## TIPRL, TIP41-like protein, Homo sapiens (entries 1 to 287 of 862)

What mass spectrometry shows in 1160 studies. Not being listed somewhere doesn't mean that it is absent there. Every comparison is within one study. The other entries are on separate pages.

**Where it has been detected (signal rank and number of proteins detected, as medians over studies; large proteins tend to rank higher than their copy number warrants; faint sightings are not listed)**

SeAx cells [no. 340 of 3500 (1 study)]
HEK293T cells (Homo sapiens with Severe acute respiratory syndrome coronavirus 2) [no. 500 of 5200 (1 study)]
NCI-H660 cells [no. 750 of 9500 (1 study)]
lymphoma cell lines [no. 760 of 9100 (1 study)]
SCaBER cells [no. 670 of 5400 (1 study)]
HMy2.C1R cells [no. 810 of 7700 (1 study)]
telencephalic organoids [no. 760 of 5900 (1 study)]
BLM cells [no. 880 of 7700 (1 study)]
KCNR cells [no. 940 of 8700 (1 study)]
lens [no. 310 of 880 (2 studies, 220 to 400)]
trophectoderm-like cells [no. 980 of 8600 (1 study)]
CHME3 cells [no. 650 of 3800 (1 study)]
CD4+ CAR-T cells [no. 770 of 5100 (1 study)]
OV81.2 cells [no. 910 of 7200 (1 study)]
glioma stem cells [no. 910 of 7000 (3 studies, 860 to 1700)]
MFM223 and MDA-MB-231 cells [no. 910 of 6900 (1 study)]
Flp-In 293 cells [no. 960 of 7700 (1 study)]
OPM-2 cells [no. 1000 of 8100 (1 study)]
mammary epithelial and breast cancer cell lines [no. 740 of 4300 (1 study)]
MAST109 cells [no. 1100 of 8700 (1 study)]
U1 cells (Homo sapiens with Human immunodeficiency virus 1) [no. 930 of 6400 (1 study)]
pancreatic neuroendocrine neoplasm [no. 970 of 7000 (1 study)]
RC-K8 cells [no. 1000 of 7800 (1 study)]
Jurkat cells [no. 880 of 5600 (19 studies, middle half 640 to 1100)]
KM12C cells [no. 960 of 6800 (1 study)]
KM12SM cells [no. 960 of 6700 (1 study)]
cortical organoids [no. 820 of 4900 (4 studies, 560 to 1100)]
DAOY cells [no. 910 of 5900 (2 studies, 850 to 970)]
SCC13 cells [no. 780 of 4400 (1 study)]
low-grade serous ovarian cancer cells [no. 700 of 3400 (1 study)]
pluripotent stem cell-derived neurons [no. 780 of 4100 (1 study)]
induced neurons [no. 940 of 5900 (5 studies, 780 to 1600)]
ERα-CALUX cells [no. 850 of 4700 (1 study)]
Mast97 cells [no. 1200 of 8700 (1 study)]
Merkel cell carcinoma xenograft tumor (Homo sapiens with Mus musculus) [no. 1300 of 11000 (1 study)]
iPSC-derived astrocytes (Homo sapiens with JC polyomavirus) [no. 1100 of 7600 (1 study)]
iPSC-derived myoblasts [no. 950 of 5700 (1 study)]
HEK293 Flp-In cells [no. 1200 of 8400 (1 study)]
AMO-1 cells [no. 930 of 5300 (1 study)]
NB1 cells [no. 1200 of 8300 (2 studies, 1100 to 1200)]
SK-MEL-28 cells [no. 1300 of 11000 (1 study)]
QBI-293 cells [no. 1100 of 7000 (1 study)]
UT-7 cells [no. 1000 of 5900 (1 study)]
1321N1 cells [no. 1400 of 11000 (1 study)]
HPNE cells [no. 920 of 4900 (1 study)]
SH-SY5Y cells [no. 1100 of 7100 (15 studies, middle half 980 to 1400)]
iPSC-derived midbrain dopaminergic neurons [no. 1100 of 6800 (2 studies, 810 to 1400)]
hippocampal graft (Homo sapiens with Mus musculus) [no. 1200 of 7600 (1 study)]
prostate tumor orthograft (Homo sapiens with Mus musculus) [no. 740 of 3000 (1 study)]
neurons [no. 1100 of 5800 (1 study)]
BEAS-2B cells [no. 1000 of 5100 (2 studies)]
HCC1937 cells [no. 900 of 4100 (1 study)]
prefrontal cortex [no. 1000 of 5100 (2 studies, 770 to 1200)]
AC16 cells [no. 1100 of 6500 (2 studies, 1100 to 1200)]
brain endothelial cells [no. 1300 of 8500 (1 study)]
LP-1 cells [no. 1300 of 8100 (1 study)]
KG-1 cells [no. 1100 of 6000 (1 study)]
skin organoid epidermis [no. 1200 of 7100 (1 study)]
mobilized peripheral blood CD34+ cells [no. 1300 of 8300 (1 study)]
PL-21 cells [no. 1100 of 5700 (1 study)]
SK-N-BE(2) cells [no. 1200 of 6600 (2 studies, 940 to 1400)]
medulloblastoma [no. 1300 of 7700 (2 studies, 1200 to 1300)]
articular chondrocytes [no. 1300 of 7200 (1 study)]
IMR-90 cells [no. 1300 of 7500 (1 study)]
OCI-AML2 cells [no. 1100 of 5200 (2 studies, 810 to 1400)]
SKM-1 cells [no. 1200 of 6000 (1 study)]
kidney endothelial cells [no. 1400 of 8500 (1 study)]
iPSC-derived neuronal cells [no. 1300 of 7600 (1 study)]
Huh1 cells [no. 1200 of 5900 (2 studies, 1100 to 1200)]
medulloblastoma tumor [no. 1400 of 8300 (1 study)]
92-1 cells [no. 820 of 2900 (1 study)]
MM6 cells [no. 1200 of 5900 (1 study)]
A375 cells [no. 1200 of 5800 (15 studies, middle half 930 to 1300)]
lung endothelial cells [no. 1400 of 8500 (1 study)]
LX-2 cells [no. 1300 of 7300 (2 studies, 1200 to 1400)]
H1299 cells [no. 1300 of 7300 (3 studies, 410 to 1400)]
SK-MEL-239 cells [no. 1100 of 4700 (1 study)]
liver endothelial cells [no. 1400 of 8400 (1 study)]
LGG275 astrocytoma cells [no. 1100 of 5300 (1 study)]
PC-3 cells [no. 1200 of 6400 (9 studies, middle half 1200 to 1600)]
U937 cells [no. 1100 of 5400 (6 studies, 350 to 2000)]
CD4+ T cells [no. 1400 of 7700 (3 studies, 1100 to 4200)]
OECM-1 cells [no. 1300 of 6700 (1 study)]
H441 cells [no. 1400 of 7600 (3 studies, 960 to 2100)]
CD8+ CAR-T cells [no. 1300 of 6400 (1 study)]
granulosa cells [no. 1100 of 4600 (3 studies, 1100 to 1700)]
PNT1A cells [no. 1200 of 5300 (1 study)]
Mono-Mac-6 cells [no. 1200 of 6000 (1 study)]
MCF7 and T47D cells [no. 1400 of 7400 (1 study)]
MDA-MB-468 cells [no. 1200 of 5600 (5 studies, 950 to 1900)]
143B cells [no. 1100 of 4500 (1 study)]
HaCaT cells (Homo sapiens with Human alphaherpesvirus 1) [no. 1200 of 5800 (1 study)]
cancer cell lines [no. 1400 of 6900 (2 studies, 1300 to 1400)]
SK-MEL-2 cells [no. 1300 of 6600 (1 study)]
SK-MEL-147 cells [no. 1500 of 8000 (1 study)]
HEK293A cells [no. 1100 of 4400 (1 study)]
ME-1 cells [no. 1300 of 5800 (1 study)]
Ramos cells [no. 1100 of 4500 (5 studies, 890 to 1600)]
Caco-2 cells [no. 1200 of 5200 (5 studies, 690 to 1800)]
NCI-H1975 cells [no. 1200 of 5500 (2 studies)]
NBL-S cells [no. 1000 of 3900 (1 study)]
leukemic stem/progenitor cells [no. 1500 of 7800 (1 study)]
colorectal cancer organoids [no. 1300 of 6200 (3 studies, 1200 to 1400)]
KG-1a cells [no. 1300 of 6000 (1 study)]
A375R cells [no. 1300 of 5600 (1 study)]
blood outgrowth endothelial cells [no. 1500 of 8300 (1 study)]
BT-549 cells [no. 1300 of 5900 (4 studies, 1000 to 1400)]
UM-UC-3 cells [no. 1200 of 5200 (1 study)]
A549 cells (Homo sapiens with Influenza B virus) [no. 1200 of 5300 (1 study)]
HEL92.1.7 cells [no. 1300 of 5800 (1 study)]
cultured cancer cells [no. 1500 of 8300 (1 study)]
midbrain organoids [no. 1100 of 4400 (2 studies, 910 to 1300)]
double-positive cells [no. 1300 of 5800 (1 study)]
HEK293T cells [no. 1200 of 5300 (45 studies, middle half 940 to 1600)]
glioblastoma stem cells [no. 990 of 3400 (1 study)]
SIG-M5 cells [no. 1300 of 5800 (1 study)]
K562 cells [no. 1300 of 5900 (23 studies, middle half 1100 to 1600)]
GAMG cells [no. 1400 of 7000 (2 studies, 1300 to 1500)]
cardiac endothelial cells [no. 1600 of 8400 (1 study)]
bronchial epithelial cells [no. 1300 of 5500 (1 study)]
A549-ACE2 cells [no. 1300 of 5700 (3 studies, 1000 to 2000)]
meninges [no. 960 of 3100 (1 study)]
OCI-AML5 cells [no. 1300 of 5900 (1 study)]
A673 cells [no. 1300 of 5900 (2 studies, 1200 to 1500)]
A431 cells [no. 1500 of 7900 (3 studies, 1100 to 4200)]
THP-1 macrophages [no. 1200 of 4800 (8 studies, middle half 1100 to 1400)]
type 2 skeletal muscle fibers [no. 750 of 1900 (1 study)]
T-ALL cells [no. 1200 of 4800 (2 studies)]
germinal vesicle oocytes [no. 1300 of 6000 (1 study)]
WM239A cells [no. 1500 of 7200 (1 study)]
kidney tubular epithelial cells [no. 1700 of 9200 (1 study)]
1BR3-hTERT cells [no. 1500 of 7400 (1 study)]
SET-2 cells [no. 1300 of 5900 (1 study)]
OKF6/TERT1 cells [no. 1100 of 4100 (1 study)]
NCI-H838 cells [no. 980 of 3100 (1 study)]
blood [no. 1000 of 3400 (1 study)]
A549-ACE2 cells (Homo sapiens with Severe acute respiratory syndrome coronavirus 2) [no. 1300 of 5700 (3 studies, 1000 to 1900)]
MelJuSo cells [no. 1300 of 5000 (2 studies, 1200 to 1400)]
SK-N-BE(2) cells (Homo sapiens with Human alphaherpesvirus 3) [no. 1300 of 5600 (1 study)]
mammary xenograft tumor (Homo sapiens with Mus musculus) [no. 1600 of 8100 (1 study)]
cardiac organoids [no. 1300 of 5200 (2 studies, 780 to 1800)]
293T cells [no. 1300 of 5400 (2 studies, 1000 to 1600)]
mesenchymal stem cells [no. 1400 of 6300 (3 studies, 1200 to 2100)]
Panc-1 cells [no. 1300 of 5600 (8 studies, middle half 1200 to 1500)]
bronchial epithelial cells (Homo sapiens with Severe acute respiratory syndrome-related coronavirus) [no. 1300 of 5400 (1 study)]
T2 cells [no. 1200 of 4700 (1 study)]
SD-1 cells [no. 1400 of 5700 (1 study)]
HAP1 cells [no. 1500 of 7000 (12 studies, middle half 1200 to 1900)]
cortical plate [no. 910 of 2600 (1 study)]
bronchial epithelial cells (Homo sapiens with Severe acute respiratory syndrome coronavirus 2) [no. 1300 of 5400 (1 study)]
iPSC-derived endothelial cells [no. 1500 of 6700 (1 study)]
NCI-H292 cells [no. 1400 of 6000 (1 study)]
NCI-H2030 cells [no. 1400 of 5600 (2 studies, 1300 to 1400)]
T47D cells [no. 1200 of 4300 (8 studies, middle half 1100 to 1700)]
mesangial cells [no. 1500 of 6800 (1 study)]
RPMI-8226 cells [no. 1400 of 6200 (2 studies, 1200 to 1600)]
cancer-associated fibroblasts [no. 1500 of 6700 (2 studies, 1400 to 1600)]
HaCaT cells [no. 1300 of 4900 (6 studies, 1100 to 1500)]
organotypic epidermis [no. 1500 of 6700 (1 study)]
293T cells (Homo sapiens with Severe acute respiratory syndrome coronavirus 2) [no. 1600 of 7600 (1 study)]
A549-ACE2 cells (Homo sapiens with Severe acute respiratory syndrome-related coronavirus) [no. 1400 of 5700 (1 study)]
aortic endothelial cells [no. 1400 of 6100 (2 studies, 1400 to 1500)]
THP-1 cells [no. 1200 of 4400 (19 studies, middle half 1000 to 1500)]
Ewing sarcoma cells [no. 1600 of 7300 (1 study)]
NCI-H1650 cells [no. 1100 of 3300 (1 study)]
22Rv1 cells [no. 1300 of 5100 (8 studies, middle half 1100 to 1700)]
LS1034 cells [no. 1600 of 7900 (1 study)]
SNU-387 cells [no. 1500 of 6300 (2 studies, 1400 to 1500)]
KMS-34 cells [no. 1300 of 4700 (1 study)]
PLB-985 cells [no. 1400 of 5900 (1 study)]
OCI-AML3 cells [no. 1200 of 4300 (3 studies, 770 to 1300)]
coronary artery endothelial cells [no. 1300 of 4700 (3 studies, 1300 to 2600)]
BJ-5ta cells [no. 1500 of 6400 (1 study)]
pheochromocytoma cells [no. 1100 of 3600 (1 study)]
DU145 cells [no. 1500 of 6200 (2 studies, 1300 to 1600)]
MD55A3 cells [no. 1600 of 7700 (1 study)]
RD cells (Homo sapiens with Enterovirus A71) [no. 960 of 2600 (1 study)]
lung microvascular endothelial cells [no. 1300 of 4600 (1 study)]
AML cells [no. 1500 of 5800 (4 studies, 1100 to 2800)]
Huh7 xenograft tumor (Homo sapiens with Mus musculus) [no. 1300 of 4400 (1 study)]
LPS141 cells [no. 1600 of 6600 (1 study)]
H460 cells [no. 1300 of 4800 (2 studies, 1100 to 1500)]
CD8+ T cells [no. 980 of 2600 (3 studies, 740 to 1400)]
WM-266-4 cells [no. 950 of 2500 (1 study)]
A549 cells (Homo sapiens with Influenza A virus) [no. 1600 of 7100 (4 studies, 960 to 4900)]
stem cell-derived cardiomyocyte aggregates [no. 1200 of 4000 (1 study)]
MO3.13 cells [no. 1100 of 3200 (1 study)]
MM.1S cells [no. 1400 of 5600 (8 studies, middle half 1100 to 1700)]
MEG-01 cells [no. 1700 of 7300 (2 studies, 1400 to 1900)]
THP-1 cells (Homo sapiens with Semliki Forest virus) [no. 1400 of 4900 (1 study)]
ML-2 cells [no. 1500 of 5800 (1 study)]
SKOV3-IP1 cells [no. 1500 of 6300 (1 study)]
NCH82 cells [no. 990 of 2600 (1 study)]
cerebral cortex [no. 1400 of 5500 (4 studies, 1200 to 1600)]
SW480 cells [no. 1600 of 6700 (8 studies, middle half 1300 to 1800)]
HFFF2 cells [no. 1600 of 6700 (1 study)]
type 1 skeletal muscle fibers [no. 850 of 1900 (1 study)]
microglia [no. 1700 of 7200 (1 study)]
ABC-1 cells [no. 1100 of 3300 (1 study)]
cerebral organoids [no. 1500 of 6100 (7 studies, 980 to 3400)]
cholangiocytes [no. 1700 of 7500 (1 study)]
EGI-1 cells [no. 1500 of 5800 (1 study)]
SK-N-BE(2)-C cells [no. 1400 of 4700 (1 study)]
brainstem [no. 1200 of 4000 (1 study)]
U2OS cells [no. 1400 of 5200 (18 studies, middle half 1200 to 2100)]
HMEC-1 cells [no. 1100 of 3300 (1 study)]
synovial membrane [no. 1600 of 7000 (1 study)]
iPSC-derived cardiomyocytes [no. 1500 of 6100 (6 studies, 1000 to 3500)]
neural stem cells [no. 1800 of 8400 (2 studies, 1400 to 2300)]
B-ALL cells [no. 840 of 1800 (1 study)]
pelvis [no. 1500 of 5400 (1 study)]
dental pulp stem cells [no. 1300 of 4400 (1 study)]
H4 cells [no. 1400 of 5100 (1 study)]
A549 cells [no. 1600 of 6300 (27 studies, middle half 1300 to 1800)]
SCC61 cells [no. 1100 of 3300 (1 study)]
CHP-212 cells [no. 870 of 1900 (1 study)]
umbilical vein endothelial cells [no. 1500 of 5400 (5 studies, 1300 to 2300)]
HT-1080 cells [no. 1400 of 5000 (5 studies, 510 to 1900)]
CD8+ T cell clones [no. 1100 of 2800 (1 study)]
HEK293 cells [no. 1500 of 5900 (49 studies, middle half 1100 to 2000)]
iPSC-derived dopaminergic neurons [no. 1900 of 8800 (1 study)]
skin-derived mast cells [no. 1300 of 4100 (1 study)]
LOUCY cells [no. 1200 of 3600 (1 study)]
SW620 cells [no. 1600 of 6700 (4 studies, 1000 to 2400)]
RS4;11 cells [no. 1500 of 5800 (1 study)]
neural progenitor cells [no. 1600 of 6500 (4 studies, 850 to 1800)]
U-87 MG cells [no. 1700 of 7400 (3 studies, 1300 to 3300)]
thymus [no. 1100 of 3100 (1 study)]
bladder cancer cell lines [no. 1400 of 4900 (1 study)]
HFF-1 cells (Homo sapiens with Monkeypox virus) [no. 1100 of 3000 (1 study)]
pancreatic cancer cell lines [no. 1200 of 3500 (1 study)]
saliva [no. 660 of 1000 (1 study)]
SNU-423 cells [no. 1700 of 6600 (1 study)]
Ewing sarcoma xenograft tumors (Homo sapiens with Mus musculus) [no. 1500 of 5600 (1 study)]
SUP-T1 cells [no. 1100 of 2700 (2 studies, 1000 to 1100)]
urothelial cells [no. 1800 of 7500 (1 study)]
neuroblastoma cells [no. 1300 of 3800 (1 study)]
iPSC-derived neural cells [no. 1900 of 8300 (1 study)]
cardiac microtissue [no. 1200 of 3300 (1 study)]
A2780 cells [no. 1800 of 7300 (3 studies, 1600 to 1900)]
Flp-In T-REx 293 cells [no. 1900 of 8300 (1 study)]
SQ20B cells [no. 1200 of 3200 (1 study)]
Calu-3 cells (Homo sapiens with Severe acute respiratory syndrome coronavirus 2) [no. 1800 of 7400 (4 studies, 1200 to 2800)]
WaGa cells (Homo sapiens with Merkel cell polyomavirus) [no. 1400 of 4200 (1 study)]
AGS cells [no. 1500 of 5300 (3 studies, 1400 to 1600)]
Kasumi-1 cells [no. 1400 of 4500 (3 studies, 830 to 2000)]
MIA PaCa-2 cells [no. 1600 of 5600 (10 studies, middle half 1100 to 2000)]
Hs68 cells [no. 720 of 1200 (1 study)]
dermal lymphatic endothelial cells [no. 1400 of 4600 (1 study)]
frontal cortex [no. 1300 of 3700 (5 studies, 970 to 1800)]
iPSC-derived cortical neurons [no. 1600 of 5500 (2 studies, 1400 to 1800)]
brain organoids (Homo sapiens with Oropouche virus) [no. 1500 of 5200 (1 study)]
pancreatic duct-like organoids [no. 1500 of 5200 (2 studies, 1400 to 1700)]
astrocytes [no. 1300 of 4000 (3 studies, 1300 to 2800)]
SaOS-2 cells [no. 1600 of 5400 (2 studies, 1200 to 1900)]
synovial fibroblasts [no. 1700 of 6000 (1 study)]
3D bone model [no. 1200 of 3300 (1 study)]
premotor cortex [no. 1300 of 3700 (1 study)]
BxPC-3 cells [no. 1200 of 3400 (2 studies)]
MCF10A cells [no. 1600 of 5600 (9 studies, middle half 1500 to 1800)]
BT-20 cells [no. 1700 of 6000 (2 studies, 1500 to 1900)]
JHOC-5 cells [no. 1800 of 6900 (2 studies, 1500 to 2100)]
urothelial cells (Homo sapiens with BK polyomavirus) [no. 1900 of 7500 (1 study)]
blood neutrophils [no. 1400 of 4000 (7 studies, 1000 to 1800)]
VCaP cells [no. 1700 of 6300 (2 studies, 1400 to 2100)]
gingival fibroblasts (Homo sapiens with Human alphaherpesvirus 1) [no. 1600 of 5200 (1 study)]
HUVEC [no. 1800 of 6500 (5 studies, 950 to 2500)]
tear fluid [no. 1200 of 3000 (3 studies, 910 to 1800)]
HD-MB03 cells [no. 1400 of 4300 (2 studies, 1400 to 1500)]
LNCaP cells [no. 1700 of 6000 (7 studies, 1100 to 2400)]
iPSC-derived neurons [no. 1800 of 6800 (6 studies, 1000 to 5100)]
Ishikawa cells [no. 1600 of 5400 (2 studies, 1400 to 1800)]
KGN cells [no. 1400 of 4100 (3 studies, 1300 to 2200)]
EOL-1 cells [no. 1700 of 5900 (1 study)]
T-REx-293 cells [no. 1800 of 7100 (2 studies, 1700 to 2000)]
T cells [no. 1300 of 3700 (7 studies, 740 to 2500)]
cerebellum [no. 1300 of 3500 (4 studies, 1100 to 2000)]
HL-60 cells [no. 1600 of 5500 (4 studies, 1200 to 2400)]
olfactory neuroepithelial cells [no. 1200 of 2900 (1 study)]
SNU-C5 cells (Homo sapiens with Escherichia coli) [no. 2100 of 9100 (1 study)]
RD cells [no. 1900 of 7700 (2 studies, 1900 to 2000)]
dermal fibroblasts [no. 1700 of 5700 (9 studies, middle half 1500 to 2000)]
trophoblast stem cells [no. 1600 of 5200 (2 studies, 1500 to 1700)]
NB4 cells [no. 1600 of 4900 (2 studies, 1400 to 1700)]
SW1990 cells [no. 1900 of 7000 (1 study)]
MV4-11 cells [no. 1800 of 6300 (6 studies, 1400 to 2400)]
hTERT RPE-1 cells [no. 1900 of 7100 (3 studies, 1600 to 2300)]